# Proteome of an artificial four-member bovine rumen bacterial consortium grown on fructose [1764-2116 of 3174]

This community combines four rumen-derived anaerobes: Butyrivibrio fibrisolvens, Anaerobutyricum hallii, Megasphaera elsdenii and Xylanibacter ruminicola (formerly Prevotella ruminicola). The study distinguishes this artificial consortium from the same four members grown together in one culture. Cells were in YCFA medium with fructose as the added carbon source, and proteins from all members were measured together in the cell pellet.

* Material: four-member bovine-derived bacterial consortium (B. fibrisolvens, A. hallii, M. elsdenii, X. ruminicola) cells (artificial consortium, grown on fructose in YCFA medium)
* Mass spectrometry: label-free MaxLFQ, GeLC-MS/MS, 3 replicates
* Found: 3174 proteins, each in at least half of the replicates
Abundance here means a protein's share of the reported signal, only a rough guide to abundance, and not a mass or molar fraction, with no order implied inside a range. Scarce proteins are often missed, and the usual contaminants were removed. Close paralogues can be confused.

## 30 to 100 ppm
Id	Protein name	Organism
AVO73485.1	tRNA (uridine(34)/cytosine(34)/5-carboxymethylaminomethyluridine(34)-2'-O)-methyltransferase TrmL	Megasphaera elsdenii
AVO73487.1	metal-dependent hydrolase	Megasphaera elsdenii
AVO73547.1	tetratricopeptide repeat protein	Megasphaera elsdenii
AVO73559.1	PLP-dependent aminotransferase family protein	Megasphaera elsdenii
AVO73670.1	L-lactate dehydrogenase	Megasphaera elsdenii
AVO73725.1	phosphoenolpyruvate synthase	Megasphaera elsdenii
AVO73862.1	TatD family deoxyribonuclease	Megasphaera elsdenii
AVO73917.1	ATP phosphoribosyltransferase	Megasphaera elsdenii
AVO73932.1	nickel-dependent lactate racemase	Megasphaera elsdenii
AVO73970.1	L-serine ammonia-lyase, iron-sulfur-dependent, subunit alpha	Megasphaera elsdenii
AVO74056.1	protein-N(pi)-phosphohistidine--sugar phosphotransferase	Megasphaera elsdenii
AVO74141.1	recombination protein RecR	Megasphaera elsdenii
AVO74147.1	MarR family transcriptional regulator	Megasphaera elsdenii
AVO74179.1	PTS fructose transporter subunit IIC	Megasphaera elsdenii
AVO74231.1	phosphoribosylformylglycinamidine synthase	Megasphaera elsdenii
AVO74321.1	LarC family nickel insertion protein	Megasphaera elsdenii
AVO74358.1	carbonic anhydrase	Megasphaera elsdenii
AVO74381.1	RNase J family beta-CASP ribonuclease	Megasphaera elsdenii
AVO74414.1	50S ribosomal protein L7ae-like protein	Megasphaera elsdenii
AVO74454.1	DUF3783 domain-containing protein	Megasphaera elsdenii
AVO74490.1	carbamoyl-phosphate synthase small subunit	Megasphaera elsdenii
AVO74542.1	3-phosphoserine/phosphohydroxythreonine transaminase	Megasphaera elsdenii
AVO74544.1	histidine phosphatase family protein	Megasphaera elsdenii
AVO74550.1	SpoIVB peptidase S55	Megasphaera elsdenii
AVO74583.1	ribosome biogenesis GTPase Der	Megasphaera elsdenii
AVO74597.1	valine--tRNA ligase	Megasphaera elsdenii
AVO74659.1	DUF1653 domain-containing protein	Megasphaera elsdenii
AVO74675.1	16S rRNA processing protein RimM	Megasphaera elsdenii
AVO74694.1	hypothetical protein C6362_07005	Megasphaera elsdenii
AVO74750.1	PHP domain-containing protein	Megasphaera elsdenii
AVO74760.1	NADPH-dependent 7-cyano-7-deazaguanine reductase QueF	Megasphaera elsdenii
AVO74766.1	dihydroneopterin aldolase	Megasphaera elsdenii
AVO74785.1	UDP-N-acetylmuramoyl-tripeptide--D-alanyl-D-alanine ligase	Megasphaera elsdenii
AVO74846.1	DUF177 domain-containing protein	Megasphaera elsdenii
AVO74855.1	flavodoxin	Megasphaera elsdenii
AVO74876.1	transcription repressor NadR	Megasphaera elsdenii
AVO74890.1	oxidoreductase	Megasphaera elsdenii
AVO74905.1	50S ribosomal protein L31	Megasphaera elsdenii
AVO74909.1	threonylcarbamoyl-AMP synthase	Megasphaera elsdenii
AVO74929.1	isoleucine--tRNA ligase	Megasphaera elsdenii
AVO74987.1		Megasphaera elsdenii
AVO74998.1	Nif3-like dinuclear metal center hexameric protein	Megasphaera elsdenii
AVO75023.1		Megasphaera elsdenii
AVO75045.1	haloacid dehalogenase	Megasphaera elsdenii
AVO75057.1	histidine--tRNA ligase	Megasphaera elsdenii
AVO75058.1	aspartate--tRNA ligase	Megasphaera elsdenii
AVO75088.1	glyoxalase	Megasphaera elsdenii
AVO75099.1	type I-C CRISPR-associated protein Cas7/Csd2	Megasphaera elsdenii
AVO75107.1	UDP-galactopyranose mutase	Megasphaera elsdenii
AVO75179.1	glutamine synthetase	Megasphaera elsdenii
AVO75180.1	hypothetical protein C6362_09650	Megasphaera elsdenii
AVO75205.1	glucose-1-phosphate thymidylyltransferase	Megasphaera elsdenii
AVO75221.1	glutamate-1-semialdehyde-2,1-aminomutase	Megasphaera elsdenii
AVO75225.1	hydroxymethylbilane synthase	Megasphaera elsdenii
AVO75241.1	RNA polymerase sigma factor RpoD	Megasphaera elsdenii
AVO75267.1	PHP domain-containing protein	Megasphaera elsdenii
AVO75287.1	isoprenyl transferase	Megasphaera elsdenii
AVO75291.1	flavodoxin-dependent (E)-4-hydroxy-3-methylbut-2-enyl-diphosphate synthase	Megasphaera elsdenii
AVO75318.1	guanylate kinase	Megasphaera elsdenii
AVO75332.1	bifunctional diaminohydroxyphosphoribosylaminopyrimidine deaminase/5-amino-6-(5-phosphoribosylamino)uracil reductase RibD	Megasphaera elsdenii
AVO75346.1	S-methyl-5'-thioadenosine phosphorylase	Megasphaera elsdenii
AVO75390.1	ArsC family transcriptional regulator	Megasphaera elsdenii
AVO75408.1	NAD(P)-dependent oxidoreductase	Megasphaera elsdenii
AVO75433.1	VWA domain-containing protein	Megasphaera elsdenii
AVO75483.1	septum formation inhibitor Maf	Megasphaera elsdenii
AVO75499.1	ABC transporter substrate-binding protein	Megasphaera elsdenii
axeA1	Acetylxylan esterase	Xylanibacter ruminicola
CCC74099.1	putative uncharacterized protein	Megasphaera elsdenii
CS2A02G223600.1.cds1		
CS3B02G186000.1.cds1		
CS3D02G535900.1.cds1		
CS6B02G331300.1		
CS7A02G178300.1.cds1		
CS7A02G464200.1		
SHH02590.1	SPFH domain / Band 7 family protein	Butyrivibrio fibrisolvens
SHH03364.1	hypothetical protein SAMN02745229_00047	Butyrivibrio fibrisolvens
SHH03867.1	glutamate 5-kinase	Butyrivibrio fibrisolvens
SHH04374.1	hypothetical protein SAMN02745229_00074	Butyrivibrio fibrisolvens
SHH06029.1	L-lactate dehydrogenase	Butyrivibrio fibrisolvens
SHH10975.1	Acetyltransferase (GNAT) family protein	Butyrivibrio fibrisolvens
SHH11075.1	endo-1,4-beta-xylanase	Butyrivibrio fibrisolvens
SHH13036.1	hypothetical protein SAMN02745229_00309	Butyrivibrio fibrisolvens
SHH13204.1	transcription termination factor Rho	Butyrivibrio fibrisolvens
SHH13468.1	Pentapeptide repeat-containing protein	Butyrivibrio fibrisolvens
SHH13639.1	Glycerol-3-phosphate responsive antiterminator (mRNA-binding)	Butyrivibrio fibrisolvens
SHH13679.1	HAD-superfamily subfamily IIA hydrolase, TIGR01457	Butyrivibrio fibrisolvens
SHH14493.1	hypothetical protein SAMN02745229_00347	Butyrivibrio fibrisolvens
SHH41069.1	iron (metal) dependent repressor, DtxR family	Butyrivibrio fibrisolvens
SHH42400.1	Acyl-CoA synthetase (AMP-forming)/AMP-acid ligase II	Butyrivibrio fibrisolvens
SHH42471.1	pseudouridine kinase	Butyrivibrio fibrisolvens
SHH42638.1	DNA polymerase I	Butyrivibrio fibrisolvens
SHH43655.1	GTP-binding protein LepA	Butyrivibrio fibrisolvens
SHH44557.1	Flavin reductase like domain-containing protein	Butyrivibrio fibrisolvens
SHH44933.1	Isopentenyldiphosphate isomerase	Butyrivibrio fibrisolvens
SHH45218.1	AAA domain-containing protein	Butyrivibrio fibrisolvens
SHH47639.1	acyl carrier protein	Butyrivibrio fibrisolvens
SHH47680.1	ribonuclease-3	Butyrivibrio fibrisolvens
SHH48930.1	alcohol dehydrogenase	Butyrivibrio fibrisolvens
SHH53409.1	Protein of unknown function	Butyrivibrio fibrisolvens
SHH57962.1	Galactose mutarotase	Butyrivibrio fibrisolvens
SHH58046.1	L-serine dehydratase	Butyrivibrio fibrisolvens
SHH66874.1	Arginine/lysine/ornithine decarboxylase	Butyrivibrio fibrisolvens
SHH68203.1	Vancomycin resistance protein YoaR, contains peptidoglycan-binding and VanW domains	Butyrivibrio fibrisolvens
SHH69680.1	hypothetical protein SAMN02745229_00849	Butyrivibrio fibrisolvens
SHH69736.1	hypothetical protein SAMN02745229_00851	Butyrivibrio fibrisolvens
SHH70101.1	ribosomal-protein-alanine N-acetyltransferase	Butyrivibrio fibrisolvens
SHH70181.1	NAD+ diphosphatase	Butyrivibrio fibrisolvens
SHH83542.1	chorismate mutase	Butyrivibrio fibrisolvens
SHH83675.1	septum formation protein	Butyrivibrio fibrisolvens
SHH84120.1	Protein of unknown function	Butyrivibrio fibrisolvens
SHH85041.1	LacI family transcriptional regulator	Butyrivibrio fibrisolvens
SHH88132.1	ribose 5-phosphate isomerase B	Butyrivibrio fibrisolvens
SHH88659.1	tRNA-2-methylthio-N6-dimethylallyladenosine synthase	Butyrivibrio fibrisolvens
SHH89231.1	Sugar kinase of the NBD/HSP70 family, may contain an N-terminal HTH domain	Butyrivibrio fibrisolvens
SHH89950.1	small GTP-binding protein domain-containing protein	Butyrivibrio fibrisolvens
SHH90035.1	Cellulose binding domain-containing protein	Butyrivibrio fibrisolvens
SHH90506.1	Glyoxylase, beta-lactamase superfamily II	Butyrivibrio fibrisolvens
SHH90585.1	4-methyl-5(b-hydroxyethyl)-thiazole monophosphate biosynthesis	Butyrivibrio fibrisolvens
SHH92480.1	conserved hypothetical protein (putative transposase or invertase)	Butyrivibrio fibrisolvens
SHH92808.1	Putative inner membrane protein	Butyrivibrio fibrisolvens
SHH93470.1	hypothetical protein SAMN02745229_01222	Butyrivibrio fibrisolvens
SHI02979.1	radical SAM additional 4Fe4S-binding SPASM domain-containing protein	Butyrivibrio fibrisolvens
SHI03064.1	Glycosyl transferase family 2	Butyrivibrio fibrisolvens
SHI03499.1	HAD-superfamily phosphatase, subfamily IIIC/FkbH-like domain-containing protein	Butyrivibrio fibrisolvens
SHI04606.1	adapter protein MecA 1/2	Butyrivibrio fibrisolvens
SHI04653.1	replicative DNA helicase	Butyrivibrio fibrisolvens
SHI11229.1	molecular chaperone HtpG	Butyrivibrio fibrisolvens
SHI11854.1	D-tyrosyl-tRNA(Tyr) deacylase	Butyrivibrio fibrisolvens
SHI11899.1	uridine kinase	Butyrivibrio fibrisolvens
SHI12961.1	hydrogenase expression/formation protein HypE	Butyrivibrio fibrisolvens
SHI13248.1	HPr Serine kinase C-terminal domain-containing protein	Butyrivibrio fibrisolvens
SHI13586.1	DNA helicase-2 / ATP-dependent DNA helicase PcrA	Butyrivibrio fibrisolvens
SHI13950.1	[FeFe] hydrogenase, group B1/B3	Butyrivibrio fibrisolvens
SHI15188.1	DNA-binding transcriptional regulator, MarR family	Butyrivibrio fibrisolvens
SHI15297.1	RNA polymerase sigma factor for flagellar operon FliA	Butyrivibrio fibrisolvens
SHI15375.1	c-di-GMP-binding flagellar brake protein YcgR, contains PilZNR and PilZ domains	Butyrivibrio fibrisolvens
SHI15765.1	fructuronate reductase	Butyrivibrio fibrisolvens
SHI16724.1	hypothetical protein SAMN02745229_01781	Butyrivibrio fibrisolvens
SHI17699.1	LacI family transcriptional regulator	Butyrivibrio fibrisolvens
SHI18262.1	hypothetical protein SAMN02745229_01900	Butyrivibrio fibrisolvens
SHI18502.1	hypothetical protein SAMN02745229_01928	Butyrivibrio fibrisolvens
SHI20089.1	thymidine kinase	Butyrivibrio fibrisolvens
SHI20117.1	putative hydrolase	Butyrivibrio fibrisolvens
SHI20403.1	YbbR domain-containing protein	Butyrivibrio fibrisolvens
SHI21747.1	2-enoate reductase	Butyrivibrio fibrisolvens
SHI22002.1	EDD domain protein, DegV family	Butyrivibrio fibrisolvens
SHI22466.1	Arsenate reductase, glutaredoxin family	Butyrivibrio fibrisolvens
SHI22495.1	hypothetical protein SAMN02745229_02193	Butyrivibrio fibrisolvens
SHI23129.1	DNA gyrase subunit B	Butyrivibrio fibrisolvens
SHI23391.1	anti-sigma B factor antagonist	Butyrivibrio fibrisolvens
SHI24149.1	hypothetical protein SAMN02745229_02313	Butyrivibrio fibrisolvens
SHI24366.1	DNA-binding transcriptional regulator, GntR family	Butyrivibrio fibrisolvens
SHI25059.1	Acetyltransferase (GNAT) domain-containing protein	Butyrivibrio fibrisolvens
SHI25093.1	Acetyltransferase (GNAT) family protein	Butyrivibrio fibrisolvens
SHI25294.1	transcriptional regulator, CarD family	Butyrivibrio fibrisolvens
SHI25459.1	N-acetylglutamate kinase	Butyrivibrio fibrisolvens
SHI25552.1	hypothetical protein SAMN02745229_02464	Butyrivibrio fibrisolvens
SHI25852.1	fumarate hydratase subunit beta	Butyrivibrio fibrisolvens
SHI25970.1	16S rRNA (adenine1518-N6/adenine1519-N6)-dimethyltransferase	Butyrivibrio fibrisolvens
SHI26160.1	beta-galactosidase	Butyrivibrio fibrisolvens
SHI26854.1	Acyl-CoA hydrolase	Butyrivibrio fibrisolvens
SHI26907.1	preprotein translocase subunit SecE	Butyrivibrio fibrisolvens
SHI27125.1	methionyl aminopeptidase	Butyrivibrio fibrisolvens
SHI27923.1	peptide-methionine (S)-S-oxide reductase	Butyrivibrio fibrisolvens
SHI27928.1	Nicotinamidase-related amidase	Butyrivibrio fibrisolvens
SHI27950.1	Beta-xylosidase, GH43 family	Butyrivibrio fibrisolvens
SHI28314.1	Methyltransferase domain-containing protein	Butyrivibrio fibrisolvens
SHI28598.1	methyl-accepting chemotaxis protein	Butyrivibrio fibrisolvens
SHI28655.1	GDSL-like Lipase/Acylhydrolase family protein	Butyrivibrio fibrisolvens
SHI29067.1	Lysophospholipase, alpha-beta hydrolase superfamily	Butyrivibrio fibrisolvens
SHI29196.1	transcriptional regulator, BadM/Rrf2 family	Butyrivibrio fibrisolvens
SHI29656.1	transcription elongation factor GreA	Butyrivibrio fibrisolvens
SHI29888.1	hypothetical protein SAMN02745229_02857	Butyrivibrio fibrisolvens
SHI31335.1	Glycosyltransferase involved in cell wall bisynthesis	Butyrivibrio fibrisolvens
SHI32494.1	Glycosyltransferase family 10 (fucosyltransferase) C-term	Butyrivibrio fibrisolvens
SHI32701.1	radical SAM additional 4Fe4S-binding SPASM domain-containing protein	Butyrivibrio fibrisolvens
SHI33128.1	Sugar phosphate isomerase/epimerase	Butyrivibrio fibrisolvens
SHI33166.1	RmlD substrate binding domain-containing protein	Butyrivibrio fibrisolvens
SHI34729.1	Cell fate regulator YaaT, PSP1 superfamily (controls sporulation, competence, biofilm development)	Butyrivibrio fibrisolvens
SHI38486.1	alpha-galactosidase	Butyrivibrio fibrisolvens
SHI38938.1	metallo-beta-lactamase family protein	Butyrivibrio fibrisolvens
SHI39334.1	ABC-2 type transport system ATP-binding protein	Butyrivibrio fibrisolvens
SHI39675.1	Formiminotetrahydrofolate cyclodeaminase	Butyrivibrio fibrisolvens
SHI39901.1	trk system potassium uptake protein TrkA	Butyrivibrio fibrisolvens
SHI40354.1	Trp operon repressor family	Butyrivibrio fibrisolvens
SHI40667.1	uncharacterized protein, YigZ family	Butyrivibrio fibrisolvens
SHI43444.1	endo-1,4-beta-xylanase	Butyrivibrio fibrisolvens
SHI46663.1	Uncharacterized conserved protein YgiM, contains N-terminal SH3 domain, DUF1202 family	Butyrivibrio fibrisolvens
SHI46748.1	ATP-dependent Clp protease ATP-binding subunit ClpC	Butyrivibrio fibrisolvens
SHI47381.1	carbamoyl-phosphate synthase large subunit	Butyrivibrio fibrisolvens
SHI52630.1	glycerol kinase	Butyrivibrio fibrisolvens
SHI55519.1	Ig-like domain (group 3)	Butyrivibrio fibrisolvens
SHI59108.1	phosphoesterase RecJ domain-containing protein	Butyrivibrio fibrisolvens
SHI59779.1	23S rRNA (cytidine1920-2'-O)/16S rRNA (cytidine1409-2'-O)-methyltransferase	Butyrivibrio fibrisolvens
SHI60082.1	hypothetical protein SAMN02745229_03342	Butyrivibrio fibrisolvens
SHI60124.1	23S rRNA (uracil-5-)-methyltransferase RumA	Butyrivibrio fibrisolvens
SHI71951.1	Listeria/Bacterioides repeat-containing protein, partial	Butyrivibrio fibrisolvens
SHI72038.1	Cys-tRNA(Pro)/Cys-tRNA(Cys) deacylase	Butyrivibrio fibrisolvens
SHI73406.1	hypothetical protein SAMN02745229_03546	Butyrivibrio fibrisolvens
SHI76335.1	Cytidylate kinase	Butyrivibrio fibrisolvens
SHI76470.1	Predicted oxidoreductase of the aldo/keto reductase family	Butyrivibrio fibrisolvens
SHI77776.1	acetolactate synthase, large subunit	Butyrivibrio fibrisolvens
SHI78906.1	Acetyltransferase (GNAT) family protein	Butyrivibrio fibrisolvens
SHI80385.1	hypothetical protein SAMN02745229_03658	Butyrivibrio fibrisolvens
SHI83163.1	hypothetical protein SAMN02745229_03710	Butyrivibrio fibrisolvens
SHI92452.1	hypothetical protein SAMN02745229_03847	Butyrivibrio fibrisolvens
SHI93411.1	Glycosyl hydrolase family 67 N-terminus	Butyrivibrio fibrisolvens
SHI94887.1	hypothetical protein SAMN02745229_03880	Butyrivibrio fibrisolvens
SHI94927.1	uncharacterized protein SAMN02745229_03881	Butyrivibrio fibrisolvens
SHI95531.1	Ca-activated chloride channel family protein	Butyrivibrio fibrisolvens
SHI96713.1	Cro/C1-type HTH DNA-binding domain-containing protein	Butyrivibrio fibrisolvens
SHI96762.1	hypothetical protein SAMN02745229_03907	Butyrivibrio fibrisolvens
SHI97263.1	DNA-damage-inducible protein J	Butyrivibrio fibrisolvens
SHI97882.1	penicillin-binding protein 1A	Butyrivibrio fibrisolvens
SHI97927.1	protein of unknown function	Butyrivibrio fibrisolvens
SHI98268.1	GTP-binding protein	Butyrivibrio fibrisolvens
SHJ03085.1	altronate hydrolase	Butyrivibrio fibrisolvens
SHJ06119.1	putative GTP pyrophosphokinase	Butyrivibrio fibrisolvens
SHJ07725.1	8-oxo-dGTP diphosphatase	Butyrivibrio fibrisolvens
SHJ07763.1	Methyltransferase domain-containing protein	Butyrivibrio fibrisolvens
SHJ11854.1	methyl-accepting chemotaxis protein	Butyrivibrio fibrisolvens
WP_005344403.1	propanediol utilization microcompartment protein PduA	
WP_005347514.1	30S ribosomal protein S10	
WP_005347536.1	30S ribosomal protein S17	Anaerobutyricum hallii
WP_013063015.1	dTDP-glucose 4,6-dehydratase	Prevotella ruminicola
WP_013063116.1	tRNA preQ1(34) S-adenosylmethionine ribosyltransferase-isomerase QueA	
WP_013063135.1	30S ribosomal protein S7	
WP_013063140.1	50S ribosomal protein L28	
WP_013063141.1	bifunctional dihydroorotate dehydrogenase B NAD binding subunit/NADPH-dependent glutamate synthase	
WP_013063164.1	tRNA (adenosine(37)-N6)-threonylcarbamoyltransferase complex ATPase subunit type 1 TsaE	
WP_013063211.1	aldo/keto reductase	
WP_013063277.1	translational GTPase TypA	Prevotella ruminicola
WP_013063298.1	orotidine-5'-phosphate decarboxylase	
WP_013063334.1	integration host factor subunit beta	
WP_013063368.1	GAF domain-containing protein	
WP_013063369.1	oxygen-independent coproporphyrinogen III oxidase	Prevotella ruminicola
WP_013063524.1	prephenate dehydrogenase	
WP_013063544.1	acetylglutamate kinase	Prevotella ruminicola
WP_013063546.1	ParB/RepB/Spo0J family partition protein	
WP_013063564.1	copper homeostasis protein CutC	Prevotella ruminicola
WP_013063565.1	hypothetical protein	Prevotella ruminicola
WP_013063570.1	protein phosphatase 2C domain-containing protein	Prevotella ruminicola
WP_013063616.1	STAS domain-containing protein	
WP_013063646.1	peptide chain release factor 2	
WP_013063673.1	thioredoxin-disulfide reductase	Prevotella ruminicola
WP_013063718.1	hypothetical protein	
WP_013063720.1	3-deoxy-D-manno-octulosonate 8-phosphate phosphatase	
WP_013063729.1	glycoside hydrolase family 2 protein	Prevotella ruminicola
WP_013063758.1	glutamine synthetase	Prevotella ruminicola
WP_013063765.1	response regulator transcription factor	Prevotella ruminicola
WP_013063814.1	carbon-nitrogen hydrolase	Prevotella ruminicola
WP_013063839.1	valine--tRNA ligase	Prevotella ruminicola
WP_013063873.1	serpin family protein	Prevotella ruminicola
WP_013063905.1	peptidylprolyl isomerase	Prevotella ruminicola
WP_013063907.1	NAD(P)/FAD-dependent oxidoreductase	Prevotella ruminicola
WP_013063962.1	single-stranded DNA-binding protein	
WP_013063981.1	VWA domain-containing protein	Prevotella ruminicola
WP_013064070.1	molecular chaperone DnaJ	Prevotella ruminicola
WP_013064119.1	alkaline phosphatase family protein	Prevotella ruminicola
WP_013064128.1	alpha-L-fucosidase	Prevotella ruminicola
WP_013064173.1	DUF4290 domain-containing protein	
WP_013064233.1	aspartate carbamoyltransferase	
WP_013064246.1	50S ribosomal protein L3	
WP_013064259.1	uroporphyrinogen-III synthase	Prevotella ruminicola
WP_013064290.1	nucleoside phosphorylase	
WP_013064292.1	aspartate--ammonia ligase	Prevotella ruminicola
WP_013064325.1	response regulator transcription factor	
WP_013064333.1	thiazole biosynthesis protein ThiJ	Prevotella ruminicola
WP_013064343.1	ketoacyl-ACP synthase III	
WP_013064368.1	ATP-binding cassette domain-containing protein	Prevotella ruminicola
WP_013064376.1	glycoside hydrolase family 97 protein	Prevotella ruminicola
WP_013064420.1	sigma-70 family RNA polymerase sigma factor	
WP_013064432.1	cytidylate kinase-like family protein	Prevotella ruminicola
WP_013064462.1	bifunctional histidinol-phosphatase/imidazoleglycerol-phosphate dehydratase HisB	Prevotella ruminicola
WP_013064542.1	30S ribosomal protein S3	
WP_013064621.1	ABC transporter ATP-binding protein	
WP_013064694.1	DUF5606 domain-containg protein	
WP_013064710.1	M18 family aminopeptidase	Prevotella ruminicola
WP_013064779.1	pyridoxal 5'-phosphate synthase glutaminase subunit PdxT	Prevotella ruminicola
WP_013064813.1	DUF4965 domain-containing protein	Prevotella ruminicola
WP_013064872.1	guanylate kinase	
WP_013064879.1	2-C-methyl-D-erythritol 2,4-cyclodiphosphate synthase	Prevotella ruminicola
WP_013064884.1	asparagine--tRNA ligase	
WP_013064891.1	hypothetical protein	
WP_013064912.1	YhcH/YjgK/YiaL family protein	Prevotella ruminicola
WP_013064919.1	formate-dependent phosphoribosylglycinamide formyltransferase	Prevotella ruminicola
WP_013064955.1	SIMPL domain-containing protein	
WP_013064960.1	serine protease	Prevotella ruminicola
WP_013064972.1	protein translocase subunit SecDF	Prevotella ruminicola
WP_013065001.1	argininosuccinate lyase	
WP_013065016.1	glutamate--tRNA ligase	Prevotella ruminicola
WP_013065046.1	uridine kinase	
WP_013065072.1	1-deoxy-D-xylulose-5-phosphate reductoisomerase	
WP_013065074.1	aspartate--tRNA ligase	Prevotella ruminicola
WP_013065147.1	STAS domain-containing protein	
WP_013065205.1	NADPH-dependent 7-cyano-7-deazaguanine reductase QueF	Prevotella ruminicola
WP_013065209.1	50S ribosomal protein L29	
WP_013065210.1	30S ribosomal protein S13	
WP_013065220.1	glutamine--tRNA ligase/YqeY domain fusion protein	
WP_013065228.1	amino acid-binding protein	
WP_013065253.1	aminomethyl-transferring glycine dehydrogenase subunit GcvPA	Prevotella ruminicola
WP_013065276.1	ATP-binding cassette domain-containing protein	Prevotella ruminicola
WP_013065308.1	hypothetical protein	
WP_013065329.1	hypothetical protein	Prevotella ruminicola
WP_013065332.1	DUF4270 domain-containing protein	Prevotella ruminicola
WP_013065342.1	TonB-dependent receptor	Prevotella ruminicola
WP_013065407.1	F0F1 ATP synthase subunit delta	
WP_013065436.1	aspartate carbamoyltransferase regulatory subunit	
WP_013065455.1	ribosome assembly cofactor RimP	
WP_013065472.1	50S ribosomal protein L23	
WP_013065482.1	16S rRNA (cytidine(1402)-2'-O)-methyltransferase	
WP_013065489.1	tryptophan--tRNA ligase	Prevotella ruminicola
WP_013065495.1	methionyl-tRNA formyltransferase	Prevotella ruminicola
WP_013065545.1	helix-turn-helix domain-containing protein	Prevotella ruminicola
WP_013065554.1	arginine--tRNA ligase	
WP_013065585.1	molecular chaperone DnaK	
WP_013065589.1	6,7-dimethyl-8-ribityllumazine synthase	
WP_013065609.1	UMP kinase	
WP_013065640.1	1-(5-phosphoribosyl)-5-[(5-phosphoribosylamino)methylideneamino]imidazole-4-carboxamide isomerase	Prevotella ruminicola
WP_013065673.1	DUF2807 domain-containing protein	Prevotella ruminicola
WP_013065706.1	aminotransferase class III-fold pyridoxal phosphate-dependent enzyme	
WP_013065713.1	protoporphyrinogen oxidase	Prevotella ruminicola
WP_013065717.1	DUF4957 domain-containing protein	Prevotella ruminicola
WP_013065720.1	S9 family peptidase	
WP_013065727.1	3-isopropylmalate dehydrogenase	
WP_014015156.1	Cof-type HAD-IIB family hydrolase	Megasphaera elsdenii
WP_014015863.1	class II fructose-bisphosphatase	Megasphaera elsdenii
WP_021906549.1	50S ribosomal protein L1	
WP_021907072.1	aldehyde dehydrogenase EutE	
WP_021907828.1	50S ribosomal protein L4	
WP_021908065.1	30S ribosomal protein S13	
WP_021908291.1	50S ribosomal protein L19	
WP_028907204.1	3-deoxy-8-phosphooctulonate synthase	
WP_033149361.1	tetratricopeptide repeat protein	
WP_033150753.1	UDP-N-acetylmuramoyl-tripeptide--D-alanyl-D-alanine ligase	
WP_033151027.1	ATP-dependent Clp protease ATP-binding subunit ClpX	
WP_033151431.1	hypothetical protein	
WP_041385470.1	hypothetical protein	Prevotella ruminicola
WP_041385900.1	nucleoside triphosphate pyrophosphohydrolase	Prevotella ruminicola
WP_041386433.1	histidinol-phosphate aminotransferase family protein	Prevotella ruminicola
WP_041386570.1	threonine--tRNA ligase	
WP_041386690.1	aminotransferase class I/II-fold pyridoxal phosphate-dependent enzyme	Prevotella ruminicola
WP_049769067.1	response regulator	Prevotella ruminicola
WP_049769098.1	sigma-70 family RNA polymerase sigma factor	Prevotella ruminicola
WP_096239083.1	class II fructose-1,6-bisphosphate aldolase	Anaerobutyricum hallii
WP_096240408.1	molecular chaperone DnaK	
WP_096241125.1	50S ribosomal protein L6	Anaerobutyricum hallii
WP_143040090.1	beta-glucosidase	Prevotella ruminicola
WP_143040106.1	hypothetical protein	Prevotella ruminicola
WP_143040120.1	hypothetical protein	Prevotella ruminicola
WP_143040144.1	ribulose-phosphate 3-epimerase	Prevotella ruminicola
WP_143040156.1	FGGY-family carbohydrate kinase	Prevotella ruminicola
WP_148214887.1	hypothetical protein	Prevotella ruminicola